# Plin4 (Perilipin-4), Mus musculus [O88492]

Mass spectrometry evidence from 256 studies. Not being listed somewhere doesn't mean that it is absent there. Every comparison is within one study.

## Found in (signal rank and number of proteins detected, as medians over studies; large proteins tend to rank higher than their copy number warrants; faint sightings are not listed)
  gonadal adipose tissue	rank 44 of 6400 (1 study)
  epididymal white adipose tissue	rank 61 of 4800 (5 studies, 5 to 260)
  gonadal white adipocytes	rank 88 of 7600 (1 study)
  subcutaneous adipose tissue	rank 87 of 6200 (2 studies, 42 to 130)
  mammary xenograft tumor (Homo sapiens with Mus musculus)	rank 130 of 8100 (1 study)
  visceral adipose tissue	rank 120 of 6300 (2 studies, 32 to 220)
  flexor digitorum brevis muscle	rank 76 of 1700 (1 study)
  muscle	rank 140 of 3500 (3 studies, 110 to 340)
  subcutaneous white adipose tissue	rank 260 of 6100 (3 studies, 59 to 330)
  right atrium	rank 260 of 5500 (2 studies, 200 to 320)
  left atrium	rank 270 of 5300 (2 studies, 200 to 350)
  rectus femoris muscle	rank 220 of 2700 (1 study)
  aortic root	rank 240 of 2400 (1 study)
  aorta	rank 270 of 2800 (6 studies, 180 to 660)
  adipose tissue	rank 420 of 6500 (1 study)
  intestinal smooth muscle	rank 170 of 960 (1 study)
  thoracic aorta	rank 360 of 4400 (2 studies, 170 to 560)
  diaphragm	rank 430 of 6100 (1 study)
  extensor digitorum longus muscle	rank 330 of 3400 (2 studies, 82 to 580)
  aortic arch	rank 260 of 1900 (2 studies, 140 to 380)
  left ventricle	rank 410 of 4700 (6 studies, 200 to 730)
  heart left ventricle	rank 330 of 2900 (7 studies, 80 to 450)
  heart	rank 370 of 3400 (36 studies, middle half 270 to 500)
  superior mesenteric artery	rank 320 of 2400 (1 study)
  skeletal muscle	rank 400 of 3200 (16 studies, middle half 170 to 500)
  soleus muscle	rank 370 of 2700 (9 studies, middle half 180 to 460)
  right ventricle	rank 500 of 4800 (4 studies, 230 to 740)
  ear dermis	rank 340 of 2000 (1 study)
  gonadal white adipose tissue	rank 280 of 1000 (1 study)
  brown adipose tissue	rank 570 of 4300 (11 studies, middle half 400 to 590)
  skin	rank 650 of 5400 (2 studies, 380 to 920)
  heart infarct border zone	rank 510 of 2900 (1 study)
  back skin dermis	rank 440 of 1900 (1 study)
  3T3-L1 adipocytes	rank 580 of 3000 (1 study)
  triceps brachii muscle	rank 500 of 2000 (1 study)
  skeletal muscle fibers	rank 380 of 1000 (2 studies, 260 to 500)
  large intestine	rank 1100 of 7300 (1 study)
  tibialis anterior muscle	rank 560 of 1900 (4 studies, 470 to 820)
  quadriceps muscle	rank 720 of 3100 (3 studies, 150 to 970)
  cecum	rank 900 of 4200 (1 study)
  gastrocnemius muscle	rank 780 of 3100 (6 studies, 270 to 1100)
  muscle-tendon junction	rank 830 of 3400 (1 study)
  small mesenteric artery	rank 480 of 1100 (1 study)
  cardiomyocytes	rank 640 of 1800 (3 studies, 210 to 1100)
  C2C12 cells	rank 1200 of 6100 (2 studies, 790 to 1600)
  lymph node fibroblastic reticular cells	rank 820 of 2800 (1 study)
  middle cerebral artery	rank 590 of 1100 (1 study)
  thalamus	rank 1800 of 8800 (1 study)
  stomach	rank 1700 of 7700 (3 studies, 680 to 2000)
  sublingual gland	rank 1200 of 3900 (1 study)
  sciatic nerve	rank 1600 of 6400 (5 studies, 1400 to 2000)
  paw skin	rank 1800 of 6900 (2 studies)
  circle of Willis	rank 1400 of 4000 (1 study)
  colon	rank 1300 of 3400 (11 studies, middle half 760 to 1800)
  synovial fluid	rank 1000 of 2000 (1 study)
  colon (Mus musculus with Citrobacter rodentium)	rank 1600 of 4700 (1 study)
  pancreatic cancer cells	rank 2000 of 7100 (1 study)
  submandibular gland	rank 1500 of 3900 (1 study)
  tendon	rank 1500 of 3600 (1 study)
  ovary	rank 2200 of 6900 (2 studies, 340 to 4100)
  intestine	rank 2400 of 7600 (3 studies, 1100 to 2700)
  cecal submucosal edema	rank 1200 of 2100 (1 study)
  neuroblastoma tumor	rank 2500 of 8200 (2 studies, 2400 to 2600)
  cerebrospinal fluid	rank 1500 of 2800 (1 study)
  small intestine	rank 2200 of 6000 (2 studies, 1300 to 3100)
  prostate	rank 1700 of 3100 (2 studies, 1200 to 2200)
  cortex	rank 2500 of 6700 (1 study)
  midbrain	rank 2200 of 5100 (1 study)
  forebrain	rank 2700 of 7600 (1 study)
  tenocytes	rank 2500 of 6200 (1 study)
  gastric epithelial cells	rank 2200 of 4400 (1 study)
  calvarial osteoblasts	rank 2400 of 4800 (1 study)
  podocytes	rank 3100 of 7400 (1 study)
  kidney	rank 2700 of 5800 (5 studies, 1000 to 3000)
  lung	rank 2900 of 6300 (14 studies, middle half 1800 to 3500)
  embryonic fibroblasts	rank 3100 of 6600 (8 studies, middle half 2700 to 4100)
  GT1-7 cells	rank 2300 of 3700 (1 study)
  spleen	rank 3500 of 7600 (4 studies, 2200 to 5300)
  nucleus pulposus	rank 2600 of 4300 (1 study)
  intestinal crypts	rank 2600 of 4100 (1 study)
  back skin	rank 2400 of 3600 (1 study)
  brain	rank 3300 of 6700 (14 studies, middle half 2600 to 4000)
  striatum	rank 3600 of 7800 (3 studies, 3600 to 4000)
  dorsal root ganglion	rank 3800 of 8800 (2 studies, 2700 to 5000)
  frontal cortex	rank 2700 of 4200 (1 study)
  cerebral cortex	rank 3400 of 6600 (3 studies, 3400 to 4300)
  liver	rank 3400 of 6000 (23 studies, middle half 2700 to 4000)
  cortical astrocytes	rank 3800 of 6500 (1 study)
  pancreas	rank 4000 of 7400 (2 studies, 3600 to 4500)
  prefrontal cortex	rank 3700 of 6200 (1 study)
  jejunum	rank 4000 of 6700 (2 studies, 1900 to 6000)
  fibroblasts	rank 4400 of 7900 (1 study)
  glomeruli	rank 5700 of 9700 (1 study)

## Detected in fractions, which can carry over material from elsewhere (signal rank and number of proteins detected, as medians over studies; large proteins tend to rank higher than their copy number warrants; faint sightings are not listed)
  heart, decellularized extracellular matrix	rank 72 of 2600 (1 study)
  gastrocnemius muscle, soluble fraction	rank 140 of 4300 (1 study)
  heart left ventricle, soluble fraction	rank 170 of 3800 (1 study)
  prostate dorsolateral lobe, extracellular matrix	rank 100 of 1200 (1 study)
  triceps brachii muscle, soluble fraction	rank 83 of 720 (1 study)
  blood plasma, VLDL	rank 51 of 240 (1 study)
  urinary bladder, integral membranes	rank 190 of 1800 (1 study)
  skeletal muscle, integral membranes	rank 160 of 1100 (1 study)
  blood serum, chylomicrons	rank 87 of 320 (1 study)
  heart, membranes	rank 300 of 3800 (2 studies, 150 to 460)
  heart, integral membranes	rank 180 of 1100 (1 study)
  gonadal white adipocytes, culture medium	rank 460 of 6900 (1 study)
  skeletal muscle, soluble fraction	rank 350 of 3100 (1 study)
  heart, mitochondria	rank 450 of 2500 (2 studies, 360 to 530)
  blood serum, VLDL	rank 290 of 960 (1 study)
  skeletal muscle, insoluble fraction	rank 460 of 1800 (1 study)
  brown adipocytes, mitochondria	rank 660 of 3200 (1 study)

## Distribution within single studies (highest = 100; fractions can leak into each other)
  brain 100, kidney 45, liver 22
  intestinal smooth muscle 100, intestinal villus 3, intestinal crypt (Paneth cell-enriched) 3
  kidney 100, brain 37, liver 26
  gonadal adipose tissue 100, subcutaneous white adipose tissue 71, heart 13, skeletal muscle 12, down to kidney 1
  sciatic nerve 100, paw skin 83, dorsal spinal cord 25, dorsal root ganglion 18

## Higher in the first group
  diet-induced obesity (high-fat diet) vs normal chow control [brown adipose tissue of adult male C57BL/6J mice]: 1.5× (n=6)
  24 h starvation vs untreated [cultured Kras-driven mouse cancer cells (PMXS vector control line)]: 1.9× (n=3)
  DSS-induced colitis vs healthy control [colon of adult C57BL/6 mice]: 1.7× (n=2)
  DSS colitis day 80 vs healthy [decellularized extracellular matrix of colon from mice]: 4.2× (n=5)
  C. rodentium-attached vs non-attached cells, wild-type infection at 6 dpi [EpCAM+ colonic epithelial cells sorted from distal colon of C57BL/6 mice]: 3.9× (n=3)
  C. rodentium-attached vs non-attached cells, CRM12 infection at 6 dpi [EpCAM+ colonic epithelial cells sorted from distal colon of C57BL/6 mice]: 3× (n=3)
  GLP-1RA vs vehicle [hypothalamus of male diet-induced obese C57BL/6J mice]: 1.6× (n=5)
  high-fat diet-induced obesity vs chow-fed control [inguinal white adipose tissue of adult male C57BL/6J mice]: 1.5× (n=5)
  CDAHFD vs regular chow [liver of mice]: 2.7× (n=6)
  hepatocyte Tsc1 knockout vs wild type [livers of adult female mice after 24 h fasting]: 2.9× (n=4)
  advanced NASH (fibrotic) vs normal [liver of mice]: 2.9× (n=8)
  fast food-mimicking diet vs low-fat diet, both at 22 °C for 24 weeks [liver of adult male mice]: 3.1× (n=6)
  high-fat diet vs low-fat diet [liver of mice]: 3.4× (n=5)
  high-fat diet vs normal chow diet [liver of mice]: 6.4× (n=8)
  valinomycin with oleic acid vs valinomycin alone [mouse NIH-3T3 fibroblasts]: quantified only in Valinomycin + oleic acid (n=3)
  increased flexion loading (Ca3-6) vs normal loading (Ca6-9), in Sdc4 knockout mice [nucleus pulposus tissue from caudal intervertebral discs of mice]: 3.1× (n=3)

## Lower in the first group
  angiotensin II infusion vs saline [aorta segments of adult male Apoe-/- mice]: 2.5× (n=48)
  angiotensin II infusion vs saline [aorta segments of adult male Ldlr-/- mice]: 2.3× (n=48)
  high-fat diet vs regular chow diet, 6 months [aorta of Ldlr-deficient mice]: 2.2× (n=4)
  cold (6 °C) for 24 h vs thermoneutrality (30 °C) [crude mitochondrial fraction from brown adipose tissue of adult mice]: 9× (n=3)
  cold (6 °C) for 3 days vs thermoneutrality (30 °C) [crude mitochondrial fraction from brown adipose tissue of adult mice]: 22× (n=3)
  cold (6 °C) for 7 days vs thermoneutrality (30 °C) [crude mitochondrial fraction from brown adipose tissue of adult mice]: 7.6× (n=3)
  germline Ucp1 knockout vs wild type [brown adipose tissue of adult mice]: 1.6× (n=8)
  8 weeks high-fat diet vs 8 weeks regular chow [epididymal visceral white adipose tissue of mice]: 5.8× (n=5)
  4 weeks high-fat diet then 4 weeks chow vs 8 weeks regular chow [epididymal visceral white adipose tissue of mice]: 5.4× (n=5)
  medium from Atg7 knockout adipocytes vs medium from wild type adipocytes, both on high-fat diet [medium conditioned for 24 h by gonadal white adipose tissue adipocytes from high-fat-diet-fed mice]: 3.9× (n=4)
  Ssbp1 knockout vs control [ultrapure mitochondria isolated from hearts of 17-week-old mice]: 1.5× (n=5)
  heterozygous Chchd10 mutant knock-in vs wild type [heart tissue of mice]: 2× (n=4)
  Polrmt knockout vs control [Percoll-purified mitochondria from hearts of mice]: 2.4× (n=9)
  wild-type Citrobacter rodentium infection vs uninfected [intestinal epithelial cells isolated from the colon of mice]: 1.9× (n=2)
  2% cholesterol vs none, both Coasy ASO on CDAHFD [liver of mice]: 2.4× (n=6)
  IMT vs vehicle, both on a chow diet [liver tissue of adult male C57BL/6N mice on a chow diet]: 6.8× (n=3)
  Pkp2 conditional knockout vs control [right ventricle of mice]: 1.4× (n=5)
  smooth muscle-specific LRP1 knockout vs wild type [superior mesenteric artery of 14-week-old mice]: 1.7× (n=4)

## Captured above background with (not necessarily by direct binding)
  astrocyte TurboID pull-down vs tdTomato control pull-down, both PBS-injected [streptavidin pull-downs of biotinylated proteins from cortex of adult mice with astrocyte-specific AAV expression]: 2.7× (n=3)
  APEX2 labeling vs APEX2-negative control [streptavidin pull-downs from striatum of adult mice with APEX2 expressed in dopaminergic neurons]: 14× (n=4)

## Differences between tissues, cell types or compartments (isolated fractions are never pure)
  crypt region (Paneth cell-enriched) vs smooth muscle [laser-capture microdissected regions of mouse small intestine]: 33× lower (n=3)
  kidney vs brain [Mus musculus]: 2.3× lower (n=2)
  kidney vs brain [Mus musculus]: 2.6× higher (n=2)
  kidney vs liver, ZT4 [Mus musculus nuclear extract]: quantified only in Kidney ZT4 (n=3)
  liver vs brain [Mus musculus]: 4.6× lower (n=2)
  liver vs brain [Mus musculus]: 1.5× lower (n=2)
  type IIb vs type I fibers [myosin-heavy-chain-immunolabeled, laser-microdissected skeletal muscle fibers from soleus and tibialis anterior of wild-type mice]: 3× lower (n=15)
  type IIx vs type IIb fibers [myosin-heavy-chain-immunolabeled, laser-microdissected skeletal muscle fibers from soleus and tibialis anterior of wild-type mice]: 2.2× higher (n=13)
  epithelial cell-enriched fraction vs whole jejunum tissue [Mus musculus]: 4.4× lower (n=9)
  tendon vs muscle-tendon junction [soleus muscle of mice, dissected into parts]: 2.3× lower (n=4)

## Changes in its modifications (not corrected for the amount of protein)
  S1126 phosphorylation (O88492): insulin (100 nM, 10 min) vs no insulin, in control cells [mouse 3T3-L1 adipocytes differentiated in culture]: 3.8× lower (n=6)
  S1136 phosphorylation (O88492): insulin (100 nM, 10 min) vs no insulin, in control cells [mouse 3T3-L1 adipocytes differentiated in culture]: quantified only in control insulin (n=6)
  S1136 phosphorylation (O88492): insulin (100 nM, 10 min) vs no insulin, in dexamethasone-treated cells [mouse 3T3-L1 adipocytes differentiated in culture]: quantified only in dex insulin (n=4)
  S1136 phosphorylation (O88492): insulin (100 nM, 10 min) vs no insulin, in MPQ-treated cells [mouse 3T3-L1 adipocytes differentiated in culture]: quantified only in MPQ insulin (n=4)
  S1136 phosphorylation (O88492): chronic insulin vs untreated, both insulin-stimulated [mouse 3T3-L1 adipocytes differentiated in culture]: 2.2× lower (n=4)
  S1136 phosphorylation (O88492): dexamethasone vs untreated, both insulin-stimulated [mouse 3T3-L1 adipocytes differentiated in culture]: 2.4× lower (n=4)
  S20 phosphorylation (O88492): dexamethasone vs untreated, both insulin-stimulated [mouse 3T3-L1 adipocytes differentiated in culture]: 2.4× lower (n=4)
  S25 phosphorylation (O88492): antimycin A vs untreated, both unstimulated [mouse 3T3-L1 adipocytes differentiated in culture]: 2× higher (n=4)
  S44 phosphorylation (O88492): antimycin A vs untreated, both unstimulated [mouse 3T3-L1 adipocytes differentiated in culture]: 2.2× higher (n=4)